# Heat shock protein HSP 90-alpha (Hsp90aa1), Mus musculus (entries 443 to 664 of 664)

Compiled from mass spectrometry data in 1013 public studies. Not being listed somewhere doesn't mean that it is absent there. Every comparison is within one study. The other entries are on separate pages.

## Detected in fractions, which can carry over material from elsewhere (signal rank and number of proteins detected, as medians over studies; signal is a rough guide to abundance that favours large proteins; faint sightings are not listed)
- pancreatic cancer cell lines, culture medium; no. 49 of 650 (1 study)
- hepatocytes, culture medium; no. 73 of 1400 (1 study)
- B16-F10 cells, extracellular vesicles; no. 76 of 1400 (2 studies, 35 to 120)
- liver, post-nuclear supernatant; no. 120 of 3800 (1 study)
- pancreas, soluble fraction; no. 130 of 4000 (1 study)
- gastrocnemius muscle, soluble fraction; no. 130 of 4300 (1 study)
- iKras PDAC cells, OOPS organic phase; no. 100 of 2600 (1 study)
- pachytene/diplotene/diakinesis spermatocytes, chromatin; no. 93 of 2000 (1 study)
- brain, extracellular vesicles; no. 74 of 1300 (5 studies, 41 to 220)
- small intestine, extracellular vesicles; no. 63 of 900 (1 study)
- MIN6 cells, culture medium; no. 70 of 1100 (1 study)
- cerebral cortex, synaptoneurosomes; no. 160 of 5500 (2 studies, 96 to 230)
- frontal cortex, synaptosomes; no. 120 of 3000 (1 study)
- bone marrow neutrophils, neutrophil extracellular traps; no. 150 of 4600 (1 study)
- gonadal white adipocytes, culture medium; no. 190 of 6900 (1 study)
- kidney, nuclear extract; no. 200 of 7200 (1 study)
- synaptosomes; no. 110 of 2300 (2 studies, 94 to 130)
- 9091 pancreatic cancer cells, culture medium; no. 130 of 2700 (1 study)
- SCLC cells, extracellular vesicles; no. 120 of 2300 (1 study)
- T-cell blasts, exosomes; no. 140 of 3100 (1 study)
- lung, soluble fraction; no. 110 of 1900 (1 study)
- brain endothelial cells, extracellular vesicles; no. 180 of 4900 (1 study)
- spleen macrophages, culture medium; no. 43 of 280 (1 study)
- bronchoalveolar lavage fluid, extracellular vesicles; no. 40 of 220 (1 study)
- cerebellar neurons, axons; no. 91 of 1100 (1 study)
- embryonic stem cells, mitotic chromosomes; no. 150 of 3100 (1 study)
- lens, membranes; no. 52 of 330 (1 study)
- bone marrow, membranes; no. 270 of 8500 (1 study)
- small intestinal epithelial cells, membranes; no. 240 of 6400 (1 study)
- T-cell blasts, T-cell immunological synaptosomes; no. 170 of 3300 (1 study)
- RAW264.7 osteoclast-like cells, extracellular vesicles; no. 74 of 610 (1 study)
- inferior colliculus, synaptosome-enriched P2 fraction; no. 210 of 4700 (1 study)
- hepatic stellate cells, membranes; no. 190 of 3900 (1 study)
- embryonic fibroblasts, cell surface; no. 100 of 970 (2 studies, 61 to 140)
- striatum synaptosomes, synaptosomes; no. 160 of 2500 (1 study)
- liver, nuclear extract; no. 260 of 6500 (1 study)
- heart left ventricle, soluble fraction; no. 240 of 5500 (1 study)
- B16-F1 cells, extracellular vesicles; no. 130 of 1500 (1 study)
- embryonic stem cells, chromatin; no. 190 of 3400 (6 studies, 16 to 600)
- B16-F1R2 cells, extracellular vesicles; no. 130 of 1500 (1 study)
- mesothelial cells, membranes; no. 270 of 6000 (1 study)
- 4T1 cells, big extracellular vesicles; no. 86 of 620 (1 study)
- lung, insoluble fraction; no. 160 of 2000 (1 study)
- T cells, extracellular vesicles; no. 91 of 620 (1 study)
- embryonic stem cells, nuclear extract; no. 210 of 3200 (2 studies, 27 to 390)
- brain and spinal cord, myelin; no. 240 of 4400 (1 study)
- 8661 pancreatic cancer cells, culture medium; no. 190 of 2600 (1 study)
- hippocampus, P2 membrane fraction; no. 200 of 2900 (1 study)
- GT1-7 cells, mitochondria; no. 220 of 3400 (1 study)
- pancreas, extracellular matrix; no. 54 of 200 (1 study)
- embryonic stem cells, ribosome-associated proteins; no. 100 of 730 (1 study)
- RAW264.7 cells, culture medium; no. 100 of 680 (1 study)
- hippocampus, synaptosomes; no. 220 of 3100 (5 studies, 120 to 320)
- C2C12 myotubes, culture medium; no. 140 of 1200 (1 study)
- primary hepatocytes, culture medium; no. 220 of 2900 (1 study)
- brain microvessels, microvascular fragments; no. 390 of 9100 (1 study)
- bone marrow-derived macrophages, culture medium; no. 140 of 1200 (1 study)
- brain, RNA-bound proteins (XRNAX); no. 110 of 670 (1 study)
- pancreatic stellate cells, culture medium; no. 66 of 260 (1 study)
- embryonic stem cells, ribosome pellet; no. 110 of 730 (1 study)
- cerebellum, synaptic membranes; no. 230 of 3000 (1 study)
- brain, mitochondria; no. 210 of 2400 (3 studies, 170 to 270)
- pancreas, extracellular matrix-enriched fraction; no. 150 of 1200 (1 study)
- striatum, synaptic mitochondria; no. 140 of 1000 (1 study)
- 4T1 cells, microvesicles; no. 95 of 460 (1 study)
- placenta, extracellular vesicles; no. 160 of 1200 (1 study)
- induced regulatory T cells, cell surface; no. 220 of 2400 (1 study)
- GT1-7 cells, light organelle pellet; no. 280 of 3500 (1 study)
- reprogrammed hepatocytes, culture medium; no. 190 of 1700 (1 study)
- pancreatic cancer cells, cell surface; no. 120 of 590 (1 study)
- 3T3-J2 fibroblasts, culture medium; no. 160 of 1100 (1 study)
- iKras PDAC cells, RNA-bound proteins (OOPS interface); no. 230 of 2200 (1 study)
- skeletal muscle, cytosol; no. 190 of 1500 (1 study)
- embryonic fibroblasts, culture medium; no. 240 of 2300 (2 studies, 19 to 460)
- intestinal organoids, mitochondria; no. 260 of 2700 (1 study)
- dermal fibroblasts, culture medium; no. 120 of 510 (3 studies, 68 to 140)
- forebrain, integral membranes; no. 250 of 1900 (1 study)
- dental epithelium, cytoplasm; no. 170 of 790 (1 study)
- embryonic stem cells, cell surface; no. 200 of 1000 (1 study)
- cerebral cortex, synaptic fraction; no. 260 of 1700 (1 study)
- neocortex, 80S ribosomes; no. 310 of 2200 (1 study)
- brain endothelial cells, culture medium; no. 290 of 2000 (1 study)
- hippocampus, synaptic membranes; no. 360 of 2900 (1 study)
- striatum, synaptic membranes; no. 350 of 2700 (2 studies, 290 to 400)
- primary hepatocytes, insoluble fraction; no. 320 of 2200 (1 study)
- striatum, crude synaptosomes; no. 200 of 830 (1 study)
- heart, membranes; no. 490 of 4900 (1 study)
- macrophages, ribosomes; no. 270 of 1400 (1 study)
- brain, myelin; no. 260 of 1300 (2 studies, 210 to 300)
- leptotene/zygotene spermatocytes, chromatin; no. 310 of 1700 (1 study)
- prefrontal cortex, synaptic membranes; no. 430 of 3100 (1 study)
- brain, nucleus; no. 440 of 3100 (1 study)
- B16-F10 cells, protein aggregates; no. 300 of 1400 (1 study)
- RAW264.7 cells, phagosomes; no. 440 of 2800 (1 study)
- RAW264.7 cells, extracellular vesicles; no. 260 of 930 (1 study)
- J774 macrophages, light membranes; no. 490 of 3100 (1 study)
- liver, membranes; no. 530 of 3500 (1 study)
- sciatic nerve, myelin; no. 290 of 1000 (1 study)
- lung, integral membranes; no. 440 of 2200 (1 study)
- neocortex, polysomes; no. 410 of 2000 (1 study)
- Engelbreth-Holm-Swarm sarcoma, extracellular matrix; no. 380 of 1600 (1 study)
- kidney, extracted fraction; no. 470 of 2300 (1 study)
- C2C12 cells, nucleus; no. 770 of 5800 (1 study)
- skeletal muscle, soluble fraction; no. 600 of 3100 (1 study)
- liver, nucleus; no. 640 of 2800 (1 study)
- hippocampus, autophagic vesicles; no. 530 of 1800 (1 study)
- liver, mitochondria; no. 680 of 2700 (1 study)
- tail tendon, soluble fraction; no. 690 of 2500 (1 study)
- spleen, integral membranes; no. 650 of 2200 (1 study)
- brown adipocytes, mitochondria; no. 900 of 3200 (1 study)

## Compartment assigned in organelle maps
- cytosol; E14TG2a cells, RAW264.7 cells

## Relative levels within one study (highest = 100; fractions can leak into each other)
- germinal vesicle oocytes 100, metaphase II oocytes 86, 1-cell embryo 85, blastocyst 44, down to 8-cell embryo 17
- brain 100, kidney 60, liver 55
- thymus 100, spleen 46, lung 20, kidney 9
- MII oocytes 100, late 1-cell embryo 95, late 2-cell embryo 58, 4-cell embryo 46, down to 8-cell embryo 27
- BV-2 cells 100, cultured microglia 40, microglia 35
- brain 100, bone marrow 79, liver 66, spleen 66, down to skeletal muscle 10
- fractions of neural stem cells: cytosol 100, whole 58, nucleus 13
- fractions of 4T1 cells: 2800 g pellet 100, large extracellular vesicles 84, blebbisomes 61, small extracellular vesicles 50, down to motile vesicles 31

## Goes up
- amniotic fluid of mouse fetuses | day 17 vs day 15 | 10x (n=3)
- primary B cells from mouse lymph nodes, activated in culture | LPS + IL-4 stimulation vs naive | 1.8x (n=3)
- primary B cells from mouse lymph nodes | activated vs naive | 1.7x (n=3)
- CD19+ B cells sorted from lymph nodes of adult C57BL/6 mice | LPS and IL-4 (24 h) vs naive | 1.7x (n=3)
- B cells purified from lymph nodes of adult C57BL/6 mice | anti-IgM (40 h) vs naive | 2.1x (n=3)
- B cells purified from lymph nodes of adult C57BL/6 mice | anti-IgM + anti-CD40 (40 h) vs naive | 2.3x (n=3)
- B cells purified from lymph nodes of adult C57BL/6 mice | anti-IgM + anti-CD40 + IL-4 (40 h) vs naive | 2.2x (n=3)
- B cells purified from lymph nodes of adult C57BL/6 mice | anti-IgM + IL-4 (40 h) vs naive | 1.8x (n=3)
- blood plasma of C57BL/6 (Black) mice | 5 days after Trypanosoma brucei brucei infection vs before infection, in control Black mice | 5.1x (n=4)
- blood plasma of haptoglobin-knockout mice | 5 days after Trypanosoma brucei brucei infection vs before infection, in haptoglobin-knockout mice | 5.4x (n=4)
- blood plasma of C57BL/6 (Black) mice | 12 days after Trypanosoma brucei brucei infection vs before infection, in control Black mice | 2.6x (n=3)
- blood plasma of haptoglobin-knockout mice | 12 days after Trypanosoma brucei brucei infection vs before infection, in haptoglobin-knockout mice | 2.2x (n=3)
- TCA/acetone-precipitated serum of adult male DBA/2 mice | malaria-associated ARDS at 7 days post-infection vs uninfected control | quantified only in ARDS 7 dpi (n=4)
- flow-sorted bone marrow neutrophils of adult mice | Candida albicans infection (5 days) vs PBS injection | 2x (n=3)
- C2C12 mouse myotubes | sorafenib vs DMSO | 1.6x (n=3)
- naive CD4 T cells sorted from lymph nodes of mice | 24 h anti-CD3/CD28 activation vs resting, wild type | 1.6x (n=3)
- cerebrospinal fluid of mice | A30P alpha-synuclein transgenic vs wild type, at 18 months of age | 4.8x (n=6)
- cerebrospinal fluid of mice | 18 months vs 3 months of age, A30P transgenic | 14x (n=6)
- hearts of 26-day-old Bud23 fl/fl mice | Bud23 knockout (Mck-Cre) vs Cre-negative littermate control | 2.4x (n=3)
- heart tissue of mice | heterozygous Chchd10 mutant knock-in vs wild type | 2.6x (n=4)
- heart of young mice | cardiac-specific Cox10 knockout vs wild type | 1.4x (n=5)
- heart tissue of mice | Barth syndrome model vs wild type, both given solvent | 3.4x (n=3)
- hearts of mice | Rbm20-R636Q homozygous (DCM) vs wild type, both given PBS | 1.4x (n=4)
- mouse Hepa1-6 hepatoma cells | 6-AN/Cys@ZIF-8 (24 h) vs untreated | 1.6x (n=4)
- liver of LAP-tTA/tetO-MYC mice | MYC-driven hepatocellular carcinoma (MYC on) vs normal liver (MYC off) | 4x (n=9)
- liver of adult C57BL/6 mice | NRF1 knockout vs control | 1.5x (n=12)
- naive CD4+ T cells purified from spleens of mice | 24 h activation with anti-CD3/CD28 vs resting, young mice | 1.6x (n=3)
- oocytes isolated from mouse ovaries | postnatal day 5 vs day 2 | 3.2x (n=6)
- right ventricle of mice | Pkp2 conditional knockout vs control | 1.5x (n=5)
- skin of mice | skin incision vs sham | 1.6x (n=3)
- soleus muscle of adult male C57BL/6J mice | hypergravity (3 g) vs normal gravity (1 g) | 1.6x (n=5)
- sorted male germ cells from mouse testis | early pachytene vs zygotene spermatocytes | 1.6x (n=3)
- flow-sorted splenic CD4+ T cells from Plasmodium chabaudi-infected mice at day 6 of infection | activated (CD11a-positive) vs control (CD11a-negative) CD4+ T cells, in wild-type mice | 1.7x (n=3)
- flow-sorted splenic CD4+ T cells from Plasmodium chabaudi-infected mice at day 6 of infection | activated (CD11a-positive) vs control (CD11a-negative) CD4+ T cells, in P2rx7 knockout mice | 2.2x (n=3)

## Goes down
- mouse oocytes and preimplantation embryos | 8-cell embryo vs 4-cell embryo | 1.6x (n=3)
- blastocysts from C57BL/6J female x PWK/PhJ male mice, cultured in vitro from 8-cell embryos vs full-grown oocytes of C57BL/6J female mice | blastocyst vs full-grown oocyte | 1.9x (n=2)
- single pre-implantation mouse embryos | mTOR inhibitor (5 days) vs normal E4.5 | 1.7x (n=4)
- sorted CD45-intermediate B220-intermediate IgM-negative pro- and pre-B cell precursors from bone marrow of mice | leukemia with heterozygous mutant IL7R vs control pro/pre-B cells | 1.6x (n=3)
- brown adipose tissue of mice | 12 weeks high-fat diet vs chow diet, in wild type | 1.3x (n=4)
- C2C12 mouse myoblast cells | Zbed6 knockout vs wild type | 1.8x
- mouse embryonic stem cell-derived gastruloids | 96 h vs 0 h | 1.7x (n=3)
- mouse embryonic stem cell-derived gastruloids | 120 h vs 0 h | 2x (n=3)
- heart tissue of adult mice (db/m or db/db, C57BLKS/J background) | db/db diabetes vs lean db/m, both treated with AAV9-GFP | 1.8x (n=4)
- neutrophils differentiated from mouse Hoxb8 cells for 4 days vs mouse Hoxb8 cell-derived progenitors, before differentiation | day 4 neutrophils vs day 0 progenitors, control cells | 1.8x (n=3)
- mouse oocytes and preimplantation embryos | late 2-cell embryo vs late 1-cell embryo | 1.7x (n=3)
- liver of C57BL/6N-background mice | Apc/Smad4 intestinal cancer cachexia vs wild-type littermates, females | 1.5x (n=2)
- liver of C57BL/6N-background mice | Apc/Smad4 intestinal cancer cachexia vs wild-type littermates, males | 1.4x (n=2)
- liver of BALB/c nude mice | SEKI melanoma xenograft cachexia vs tumour-free controls, females | 1.4x (n=2)
- liver of BALB/c nude mice | SEKI melanoma xenograft cachexia vs tumour-free controls, males | 1.4x (n=2)
- ultrapure mitochondria isolated from liver of adult male C57BL/6N mice on a chow diet | IMT vs vehicle, both on a chow diet | 1.7x (n=3)
- quiescent primary lung fibroblasts from mice, grown to confluence in culture | 32 °C vs 37 °C, both in 350 mOsm/l medium | 1.3x (n=2)
- extracellular vesicles from mouse macrophage cultures | Ba-EVs (periodontitis model) vs control EVs | 1.5x (n=3)
- oocyte-like cells (mini-oocytes) induced in culture from mouse embryonic stem cells vs fully grown oocytes collected from ovaries of mice | 4F mini-oocytes (day 21) vs in vivo fully grown oocytes | 2x (n=3)
- oocyte-like cells (mini-oocytes) induced in culture from mouse embryonic stem cells vs fully grown oocytes collected from ovaries of mice | 8F mini-oocytes (day 21) vs in vivo fully grown oocytes | 2.1x (n=3)
- retinas of young adult C57BL/6J mice raised in the dark until P28 then in cyclic light | rd10 retinal degeneration vs wild type | 1.7x (n=6)
- testis of 11-month-old male mice | human aromatase overexpression (AROM+) vs wild type | 1.7x (n=3)
- testis of six-week-old male C57 mice | NHWD870 (4 mg/kg, 3 weeks) vs untreated | 1.5x (n=3)

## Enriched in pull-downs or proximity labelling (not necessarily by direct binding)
- anti-FLAG pull-downs from mouse C2C12 myotubes differentiated for 72 h and transduced with retrovirus | VGLL3-Flag pull-down vs empty vector control, differentiated myotubes | 2.2x (n=3)
- affinity pull-downs from cultured mouse cells | wild-type bait pull-down vs control pull-down | 38x (n=3)
- affinity pull-downs from cultured mouse cells | TBK1 pull-down vs GFP alone | 6x (n=8)
- affinity pull-downs from cultured mouse cells | TUBA4A pull-down vs GFP alone | 150x (n=8)
- immunoprecipitates from lysed sciatic dorsal root ganglia of adult mice | AMPK-alpha pull-down vs normal IgG pull-down, after sham injury | 2.8x (n=2)
- anti-GR ChIP pull-downs from mouse embryonic fibroblasts | anti-GR pull-down vs IgG pull-down, in wild-type cells | 3.8x (n=3)
- microcystin-LR bead pull-downs from mouse embryonic fibroblasts | microcystin-LR beads vs empty beads, double knockout cells | 7.9x (n=3)
- anti-FLAG pull-downs from mouse embryonic fibroblasts | HDAC1-FLAG pull-down vs control pull-down | 7.3x (n=4)
- EU-RNA click-chemistry pull-downs from mouse embryonic stem cells | EU-labelled vs no-EU control, 0 h of NANOG degradation | 3x (n=3)
- anti-GFP pull-downs from mouse fibroblasts expressing EGFP-tagged bait | EGFP-Fis1 pull-down vs EGFP-OMP25 pull-down | 2.4x (n=3)
- anti-GR chromatin pull-downs from liver of mice on a low-fat diet vs anti-IgG chromatin pull-downs from liver of mice on a low-fat diet | GR ChIP vs IgG ChIP, low-fat diet | 34x (n=3)
- anti-GR chromatin pull-downs from liver of mice on a high-fat diet vs anti-IgG chromatin pull-downs from liver of mice on a high-fat diet | GR ChIP vs IgG ChIP, high-fat diet | 130x (n=3)
- streptavidin pull-downs from medial forebrain bundle of adult mice with APEX2 expressed in dopaminergic neurons | APEX2 labeling vs APEX2-negative control | 4.9x (n=4)
- RIME antibody pull-downs from mouse Neuro-2a cells | anti-ARGLU1 pull-down vs IgG, both vehicle-treated | 2.6x (n=2)
- streptavidin pull-downs from mouse N2a cells stably expressing myc-APEX2-CCNF | APEX2-CCNF biotinylation with biotin-phenol vs without biotin-phenol | 2.5x (n=3)
- streptavidin pull-downs from striatum of adult mice with APEX2 expressed in dopaminergic neurons | APEX2 labeling vs APEX2-negative control | 8.1x (n=4)
- streptavidin pull-downs of APEX2-biotinylated proteins from the substantia nigra pars compacta of adult mice with Anxa1-Cre-targeted dopamine neurons | Anxa1-Cre APEX2 pull-down vs Cre-negative control, Lrrk2 G2019S vehicle | 5.2x (n=3)
- streptavidin pull-downs from ventral midbrain of adult mice with APEX2 expressed in dopaminergic neurons | APEX2 labeling vs APEX2-negative control | 20x (n=4)

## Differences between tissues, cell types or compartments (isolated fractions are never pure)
- extracellular vesicles from mouse 4T1 breast cancer cells | MoVes vs large EVs | 2.9x lower (n=3)
- Mus musculus brain | MDVs vs parental mitochondria, PINK1 wild-type | 8x lower (n=3)
- Mus musculus brain | MDVs vs parental mitochondria, PINK1 knockout | 8.3x lower (n=3)
- Mus musculus | isolated brain endothelial cells vs full brain tissue | 1.9x lower (n=4)
- Mus musculus | tuft cells vs secretory progenitors and deep crypt secretory cells | 1.7x higher (n=3)
- Mus musculus | GFP-positive interneurons vs GFP-negative cells, both from sham mice | 1.6x higher (n=6)
- FACS-sorted cells from mouse embryonic stem cell-derived gastruloids | BFP-positive vs reporter-negative cells | 2.4x higher (n=3)
- Mus musculus | kidney vs brain | 1.7x lower (n=2)
- Mus musculus | kidney vs brain | 1.5x lower (n=2)
- Mus musculus | liver vs brain | 1.8x lower (n=2)
- Mus musculus | liver vs brain | 1.4x lower (n=2)
- Mus musculus | lung vs kidney | 1.9x higher (n=3)
- Mus musculus nuclear extract | lung vs liver, ZT7 | 2.1x higher (n=3)
- mouse neural stem cells | nucleus vs whole cell input | 4.5x lower (n=4)
- mouse neural stem cells | nucleus vs cytosol | 7.9x lower (n=4)
- Mus musculus | preCFU-E vs preMegE, both wild type | 1.6x higher (n=3)
- Mus musculus | epithelial cell-enriched fraction vs whole jejunum tissue | 2.1x lower (n=9)
- Mus musculus T-cell blasts | TIS vs parental cell lysate | 1.6x lower (n=3)
- Mus musculus | thymus vs spleen | 1.9x higher (n=3)

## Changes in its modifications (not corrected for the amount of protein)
- S231 phosphorylation (P07901): mouse Ba/F3 pro-B cells expressing JAK2 | JAK2 V617F vs wild-type JAK2, both untreated | 1.8x lower (n=4)
- S231 phosphorylation (P07901): mouse NIH3T3 cell clones stably expressing human Erk1 | BVD-523 vs no inhibitor, wild-type Erk1, day 3 | 2.1x higher (n=3)
- S252 phosphorylation (P07901): mouse Ba/F3 pro-B cells expressing JAK2 | JAK2 V617F vs wild-type JAK2, both untreated | 1.8x higher (n=4)
- S252 phosphorylation (P07901): mouse Ba/F3 pro-B cells expressing JAK2 | EPO vs untreated, wild-type JAK2 | 2x higher (n=4)
- S252 phosphorylation (P07901): mouse Ba/F3 cells expressing FLT3-ITD with the insertion in the juxtamembrane domain | quizartinib (24 h) vs untreated | 3.3x higher (n=4)
- S252 phosphorylation (P07901): hippocampus of adult male C57BL/6N mice | pilocarpine-induced status epilepticus vs mock treatment, both 4 h after, diazepam given to both | 1.6x higher (n=4)
- S252 phosphorylation (P07901): hippocampus of adult male C57BL/6N mice | pilocarpine-induced status epilepticus vs mock treatment, both 24 h after, diazepam given to both | 1.4x higher (n=4)
- S252 phosphorylation (P07901): quiescent primary lung fibroblasts from mice, grown to confluence in culture | 32 °C vs 37 °C, both in 350 mOsm/l medium | 2x lower (n=2)
- S316 phosphorylation (P07901): ULK1/ULK2 double knockout mouse embryonic fibroblasts | human ULK1 re-expression vs vector control, both starved in HBSS | 3.3x higher (n=5)